Negative-ion lipid profile of kidney from lean db/m control mice [1-179 of 359]

Kidneys were taken from db/m mice, the lean heterozygous controls for the db/db model of type 2 diabetes, and their lipids were extracted and measured by reversed-phase LC-MS in negative ion mode. This mode suits acidic lipids such as phosphatidylethanolamines, inositols, serines, glycerols, cardiolipins and free fatty acids. Phosphatidylcholines are seen only as adducts, and triglycerides and sphingomyelins are not covered.

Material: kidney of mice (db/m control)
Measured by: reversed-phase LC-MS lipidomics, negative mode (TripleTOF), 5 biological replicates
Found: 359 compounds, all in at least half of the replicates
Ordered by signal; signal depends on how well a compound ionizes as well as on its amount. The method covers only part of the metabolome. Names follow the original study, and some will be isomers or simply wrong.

PE 38:4; PC 38:6; FA 18:1; PE P-40:6; FA 18:2; Arachidonic acid; PE 38:6; PE P-38:4; PE P-38:6; PS 38:4; PE 38:5; PE 40:6; PE 36:5; PC 34:2; PE P-36:4; CL 74:9; PE 40:7; PE 36:3; PC 32:0; PE P-38:5; PE 36:2; PE 40:8.
PE 38:3; CL 74:5; LPE 18:0; PS 40:6; PC 36:4; CL 74:3; FA 20:0; PI 38:3; PI 38:4; PC 36:2; LPE 22:6; PE P-40:5; PE 40:5; PE 36:1; PG 34:1; PE 34:2; PC 40:6; PC 38:4; PG 44:12; PS 34:0; PC 36:3; FA 20:1.
FA 20:2; PC 40:8; PC 36:1; FA 22:0; PE 34:0; PS 36:1; PC 34:0; PS 36:2; LPE 20:4; PE P-36:3; PE P-36:2; PC 38:5; PE P-38:3; PE P-34:1; PE P-36:5; PS 42:4; PC 36:5; PE 40:4; PI 40:6; PC 40:9; PE 34:1; PE P-40:4.
PE P-36:1; FA 24:1; PS 38:3; LPE 16:0; PE 38:2; PE 38:7; PI 34:1; PC 40:5; LPE 18:1; PE 37:4; CL 78:13; PS 40:5; PG 36:2; PE 42:9; PS 36:4; PS 38:6; PG 34:0; PC 32:1; PE P-34:2; PS 42:2 or PC 38:3; PC 38:7; FA 24:0.
PS 38:5; PE 42:10; PE P-42:6; PE 39:4; PS 46:10 or PC 42:11; PC 40:7; PC 30:0; PE 39:7; PI 38:6; PE 34:3; CL 78:3; CL 70:5; PG 44:11; PG 40:7; PS 35:1; PA 38:4; PE 38:1; PG 34:2; PI 38:5; PE 39:6; PC 34:3; PE P-34:0.
PC 35:5; PE P-40:3; FA 22:2; PC 38:2; PE 37:5; PI 36:4; PG 36:3; PG 40:8; PG 32:0; PI 40:5; MGDG 37:4; PE P-38:2; PC 36:6; PG 38:6; PC 32:2; PE 44:11; CL 72:7; PI 36:2; PE 36:6; FA 22:3; PG 38:4; PS 44:10.
PE 44:12; PE 35:4; PC 37:6; PS 34:1; LPE 18:2; FA 24:2; PS 36:3; PE P-42:5; PA 40:6; PC 42:10; PE 32:0; PE P-38:1; CL 70:1; PI 36:3; PC 35:3; PE 40:9; CL 74:7; PE 42:6; PE 44:4; CL 72:6; PS 40:4; PC 31:0.
PI 34:2; PE 40:3; PC 38:1; PC 35:4; CL 72:8; LPE 20:5; PS 42:8; PE 42:4; PC 39:6; PG 36:4; PC 20:0; PE 35:2; PS 36:5; PG 36:1; CL 74:8; LPE 22:5; PS 40:7; PA 40:5; PC 33:0; PE 32:1; PG 40:6; PC 39:7.
PE 37:6; PC 34:5; PS 34:2.

The arachidonate-containing PE 38:4 and the docosahexaenoate-containing PC 38:6 lead the phospholipids. Ethanolamine plasmalogens (PE P-40:6, P-38:4, P-38:6) are prominent, and the cardiolipin CL 74:9 ranks among the top twenty, as expected of mitochondria-rich tubular tissue. Peak areas from different lipid classes ionize differently, so ranks are best compared within a class.